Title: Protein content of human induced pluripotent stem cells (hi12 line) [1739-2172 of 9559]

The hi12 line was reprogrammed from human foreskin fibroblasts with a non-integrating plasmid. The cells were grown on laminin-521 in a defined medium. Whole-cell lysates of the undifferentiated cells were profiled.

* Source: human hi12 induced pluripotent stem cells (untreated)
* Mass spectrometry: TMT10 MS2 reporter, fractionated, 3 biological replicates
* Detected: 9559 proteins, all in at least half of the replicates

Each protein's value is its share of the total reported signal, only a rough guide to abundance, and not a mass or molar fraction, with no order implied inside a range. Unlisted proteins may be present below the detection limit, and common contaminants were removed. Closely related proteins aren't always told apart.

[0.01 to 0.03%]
symbol	accession
AAAS	Q9NRG9
ABCC1	P33527
ACADM	P11310
ACOX1	Q15067
ADD1	P35611
ADRM1	Q16186
AGK	Q53H12
AIF1L	Q9BQI0
AIMP2	Q13155
AK3	Q9UIJ7
ALDH16A1	Q8IZ83
ANAPC5	Q9UJX4
ANAPC7	Q9UJX3
ANKHD1	Q8IWZ3
ANXA7	P20073
APPL1	Q9UKG1
APRT	P07741
ARF1/ARF3	P84077
ARF4	P18085
ARFGAP1	Q8N6T3
ARHGAP1	Q07960
ARHGAP17	Q68EM7
ARHGAP35	Q9NRY4
ARHGAP5	Q13017
ARHGEF40	Q8TER5
ARID4B	Q4LE39
ARIH2	O95376
ARPC4	P59998
ATAD5	Q96QE3
ATP2B4	P23634
ATP2C1	P98194
BABAM1	Q9NWV8
BAIAP2	Q9UQB8
BAX	Q07812
BAZ1A	Q9NRL2
BCAR1	P56945
BCAT1	P54687
BICD1	Q96G01
BLTP3B	A0JNW5
BOP1	Q14137
BPNT1	O95861
BRD1	O95696
BRD7	Q9NPI1
BRIX1	Q8TDN6
C2CD5	Q86YS7
C6orf132	Q5T0Z8
CAB39	Q9Y376
CAPG	P40121
CASP3	P42574
CAST	A0A0C4DGB5
CBR1	P16152
CBX2	Q14781
CCDC88C	Q9P219
CCDC91	Q7Z6B0
CDCA8	Q53HL2
CDH1	P12830
CDK5RAP1	Q96SZ6
CDKN2AIP	Q9NXV6
CDV3	Q9UKY7
CEMIP2	Q9UHN6
CENPH	Q9H3R5
CHAF1A	Q13111
CHD1L	Q86WJ1
CHEK1	O14757
CLNS1A	P54105
CNBP	P62633
CNOT10	Q9H9A5
COA7	Q96BR5
COG1	Q8WTW3
COG2	Q14746
COL1A2	P08123
CORO7-PAM16	A0A0A6YYL4
COX4I1	P13073
CPNE1	Q99829
CREBBP	Q92793
CRYBG1	Q9Y4K1
CSK	P41240
CSNK2B	P67870
CTDP1	Q9Y5B0
CTPS2	Q9NRF8
CTSV	O60911
CTTNBP2NL	Q9P2B4
CUL5	Q93034
CWC22	Q9HCG8
DAAM1	Q9Y4D1
DBNL	Q9UJU6
DCAF1	Q9Y4B6
DCAF13	Q9NV06
DCTN4	Q9UJW0
DDAH1	O94760
DDOST	P39656
DDX51	Q8N8A6
DDX52	Q9Y2R4
DDX55	Q8NHQ9
DECR1	Q16698
DHPS	P49366
DHX37	Q8IY37
DIMT1	Q9UNQ2
DIS3L2	Q8IYB7
DLG1	A0A0C4DFT3
DLG3	Q92796
DLG5	Q8TDM6
DNA2	P51530
DNAJB6	O75190
DNAJC11	Q9NVH1
DNAJC3	Q13217
DPYSL5	Q9BPU6
DRG1	Q9Y295
DTYMK	P23919
DYNC1LI2	O43237
DYNLL1	P63167
ECHS1	P30084
EEF1E1	O43324
EFL1	Q7Z2Z2
EHBP1	Q8NDI1
EHD1	Q9H4M9
EIF2AK2	P19525
EIF2B1	Q14232
EIF2B3	Q9NR50
EIF2D	P41214
EIF3F	O00303
EIF3J	O75822
EIF4A2	Q14240
EIF4E	P06730
ELP3	Q9H9T3
ENPP1	P22413
EPHX1	P07099
ERH	P84090
ESD	P10768
EXOC6B	Q9Y2D4
EXOC8	Q8IYI6
EXOSC8	Q96B26
EXOSC9	Q06265
EXT2	Q93063
FADS2	O95864
FAF1	Q9UNN5
FARP1	Q9Y4F1
FKBP15	Q5T1M5
FLOT2	Q14254
FMR1	Q06787
FOCAD	Q5VW36
FTO	Q9C0B1
GDI1	P31150
GIT1	Q9Y2X7
GLA	P06280
GLMN	Q92990
GNG12	Q9UBI6
GOLGA5	Q8TBA6
GPATCH4	Q5T3I0
GPKOW	Q92917
GPS1	A8K070
GPT2	Q8TD30
GPX8	Q8TED1
GRB2	P62993
GRSF1	Q12849
GRWD1	Q9BQ67
GSK3B	P49841
GSTM2	P28161
GTF2E2	P29084
GTF2F1	P35269
GTF3C5	Q9Y5Q8
GTPBP1	O00178
GULP1	Q9UBP9
H1-1	Q02539
H2AZ2/H2AZ1	Q71UI9
HACD3	Q9P035
HAT1	O14929
HAUS6	Q7Z4H7
HDAC1	Q13547
HELZ	P42694
HEXB	P07686
HMGA1	P17096
HMGN1	P05114
HOOK1	Q9UJC3
HPRT1	P00492
HSPA14	Q0VDF9
IDH2	P48735
IDH3A	P50213
IGF1R	P08069
INPP5F	Q9Y2H2
INTS13	Q9NVM9
INTS3	Q68E01
INTS6	Q9UL03
IRF2BPL	Q9H1B7
IST1	P53990
JPT2	Q9H910
KDM3A	Q9Y4C1
KIAA1671	Q9BY89
KIFC1	Q9BW19
KIN	O60870
KLC2	Q9H0B6
KPNA4	O00629
KRI1	Q8N9T8
LBR	Q14739
LCP1	P13796
LLGL2	Q6P1M3
LMCD1	Q9NZU5
LPP	Q93052
LSM14A	Q8ND56
LSM2	Q9Y333
MAD2L1	Q13257
MAP3K7	O43318
MAP7D3	Q8IWC1
MARK2	E9PC69
MEPCE	Q7L2J0
METTL13	Q8N6R0
MFN1	Q8IWA4
MIPEP	Q99797
MMUT	P22033
MOGS	Q13724
MRPL38	Q96DV4
MRPL39	Q9NYK5
MRPS22	P82650
MT1X	P80297
MTCL1	Q9Y4B5
MTCL2	O94964
MTMR12	Q9C0I1
N4BP2	Q86UW6
NAA10	P41227
NAA16	Q6N069
NAA35	Q5VZE5
NACC1	Q96RE7
NAPG	Q99747
NAV2	Q8IVL1
NAXE	Q8NCW5
NBN	O60934
NCAPD3	P42695
NCAPG2	Q86XI2
NCLN	Q969V3
NCOR2	Q9Y618
NDUFA10	O95299
NDUFB10	O96000
NEDD1	Q8NHV4
NEDD4L	Q96PU5
NID1	P14543
NIFK	Q9BYG3
NIPSNAP1	Q9BPW8
NIT2	Q9NQR4
NLE1	Q9NVX2
NMD3	Q96D46
NOC4L	Q9BVI4
NOP9	Q86U38
NT5DC2	Q9H857
NUCKS1	Q9H1E3
NUP35	Q8NFH5
NUTF2	P61970
NXN	Q6DKJ4
OBI1	Q5W0B1
OPLAH	O14841
ORC3	Q9UBD5
ORC5	O43913
OSBPL9	Q96SU4
PABPN1	Q86U42
PAK1IP1	Q9NWT1
PALD1	Q9ULE6
PALM2AKAP2	Q9Y2D5
PATL1	Q86TB9
PAWR	Q96IZ0
PBDC1	Q9BVG4
PCID2	Q5JVF3
PDCD10	Q9BUL8
PDE5A	O76074
PDHX	O00330
PDIA5	Q14554
PDLIM5	Q96HC4
PDPR	Q8NCN5
PEDS1-UBE2V1	I3L0A0
PI4K2A	Q9BTU6
PIK3C3	Q8NEB9
PNISR	Q8TF01
PNKP	Q96T60
PNPLA6	Q8IY17
POLD2	P49005
POLG	P54098
POP1	Q99575
PPAN	Q9NQ55
PPFIBP1	Q86W92
PPIF	P30405
PPIH	O43447
PPP1R10	Q96QC0
PPP1R7	Q15435
PPP3CA	Q08209
PPP4R2	Q9NY27
PRDX5	P30044
PRKAR2A	P13861
PRKCI	P41743
PRMT3	O60678
PRODH	O43272
PSMB1	P20618
PSMB2	P49721
PSMD5	Q16401
PSME2	Q9UL46
PSMG2	Q969U7
PTGR1	Q14914
PTPN12	Q05209
PWP1	Q13610
RAB10	P61026
RAB11FIP1	Q6WKZ4
RAB13	P51153
RAB18	Q9NP72
RAB1B	Q9H0U4
RAB5C	P51148
RAB6A	P20340
RABGAP1L	B7ZAP0
RACGAP1	Q9H0H5
RAPGEF6	Q8TEU7
RAPH1	C9K0J5
RBBP5	Q15291
RBM12B	Q8IXT5
RBM22	Q9NW64
RCL1	Q9Y2P8
REXO2	Q9Y3B8
REXO4	Q9GZR2
RFC4	P35249
RHPN2	Q8IUC4
RNF114	Q9Y508
RNF214	Q8ND24
ROR1	Q01973
RPF2	Q9H7B2
RPL36	Q9Y3U8
RPN2	P04844
RPRD2	Q5VT52
RPS15	P62841
RPS20	P60866
RPS26/RPS26P11	P62854
RPS28	P62857
RRM2	P31350
RRP1	P56182
RTKN	Q9BST9
RUFY1	Q96T51
SBDS	Q9Y3A5
SCAF11	Q99590
SCAF8	Q9UPN6
SCYL1	Q96KG9
SEC24D	O94855
SEH1L	Q96EE3
SETX	Q7Z333
SFXN1	Q9H9B4
SH3BP1	Q9Y3L3
SH3BP4	Q9P0V3
SHROOM2	Q13796
SIPA1L1	O43166
SKIC2	Q15477
SKIC8	Q9GZS3
SLC1A5	Q15758
SLC25A11	Q02978
SLC25A6	P12236
SLC2A3/SLC2A14	P11169
SLC4A1AP	Q9BWU0
SMPD4	H7BXF4
SNRPD3	P62318
SNU13	P55769
SNX27	Q96L92
SOD1	P00441
SOX2	P48431
SPCS3	P61009
SPECC1	Q5M775
SPG7	Q9UQ90
SPTBN2	O15020
SPTLC2	O15270
SRFBP1	Q8NEF9
SRPRB	Q9Y5M8
SRSF2	Q01130
SSBP1	Q04837
STOML2	Q9UJZ1
STT3B	Q8TCJ2
STX5	Q13190
STXBP3	O00186
SUPV3L1	Q8IYB8
SYAP1	Q96A49
SYNRG	Q9UMZ2
TAB1	Q15750
TARS2	Q9BW92
TATDN1	Q6P1N9
TBCA	O75347
TBRG4	Q969Z0
TENM3	Q9P273
TIPRL	O75663
TKFC	Q3LXA3
TM9SF2	Q99805
TMTC3	Q6ZXV5
TNPO3	Q9Y5L0
TOMM34	Q15785
TOMM40	O96008
TOR1AIP1	Q5JTV8
TRIM2	Q9C040
TRIM25	Q14258
TRIO	O75962
TRIOBP	Q9H2D6
TRIP13	Q15645
TSNAX	Q99598
TTC39C	Q8N584
TUT4	Q5TAX3
TWF1	Q12792
TWF2	Q6IBS0
UBE2G1	P62253
UBE2K	P61086
UBE4A	Q14139
UBR7	Q8N806
UBXN4	Q92575
UBXN7	O94888
UHRF1	Q96T88
UPF3B	Q9BZI7
USP13	Q92995
USP19	E7ESU0
USP39	Q53GS9
USP4	Q13107
UTP18	Q9Y5J1
UTP25	Q68CQ4
VAV2	P52735
VIL1	P09327
VIRMA	Q69YN4
VPS13C	Q709C8
VPS29	Q9UBQ0
VPS45	Q9NRW7
VSNL1	P62760
VWA8	A3KMH1
WRN	Q14191
WTAP	Q15007
XAB2	Q9HCS7
XPC	Q01831
XRN1	Q8IZH2
YME1L1	Q96TA2
YTHDC1	J3QR07
YY1	P25490
ZC3H7B	Q9UGR2
ZC3HC1	Q86WB0
ZFC3H1	O60293
ZMPSTE24	O75844
ZNF281	Q9Y2X9
ZNF451	Q9Y4E5
ZNF483	Q8TF39
ZNF687	Q8N1G0
ZNHIT6	Q9NWK9